# JAZF1 – Juxtaposed with another zinc finger protein 1, Homo sapiens

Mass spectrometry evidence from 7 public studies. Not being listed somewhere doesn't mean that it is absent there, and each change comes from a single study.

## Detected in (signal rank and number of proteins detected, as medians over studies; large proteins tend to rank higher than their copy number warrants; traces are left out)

iPSC-derived dopaminergic neurons | #4100 of 8800 (1 study)

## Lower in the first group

embryoid body differentiation vs undifferentiated stem cells [embryoid bodies differentiated from human HS980 embryonic stem cells vs human HS980 embryonic stem cells]: 1.5x (n=3)

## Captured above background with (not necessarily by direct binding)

wild-type HA-N-MYC pull-down vs control pull-down [anti-HA pull-downs from human HEK293 cells]: quantified only in WT N-MYC (n=2)
P44L HA-N-MYC pull-down vs control pull-down [anti-HA pull-downs from human HEK293 cells]: quantified only in P44L N-MYC (n=2)
VPS72 antibody IP vs GFP antibody IP [native mononucleosome chromatin immunoprecipitates from human HEK293T cells]: quantified only in VPS72 IP (n=2)

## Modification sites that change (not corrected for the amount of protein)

S234 phosphorylation (Q86VZ6): 10% serum (10 min) vs untreated [human ML-1 cells]: 4.4x higher (n=4)
T109 phosphorylation (Q86VZ6): 10% serum (10 min) vs untreated [human cardiac myocytes (HCM) in culture]: 2.4x lower (n=4)
T109 phosphorylation (Q86VZ6): 10 µM L41 (72 h) vs untreated [human U251 glioblastoma cells]: 1.8x higher (n=4)
T113 phosphorylation (Q86VZ6): 10% serum (10 min) vs untreated [human cardiac myocytes (HCM) in culture]: 2.4x lower (n=4)
T113 phosphorylation (Q86VZ6): 10 µM L41 (72 h) vs untreated [human U251 glioblastoma cells]: 1.8x higher (n=4)
T99 phosphorylation (Q86VZ6): 30 min anti-IgM stimulation vs unstimulated, both with DMSO solvent [human BL-2 Burkitt lymphoma cells]: 1.7x lower (n=2)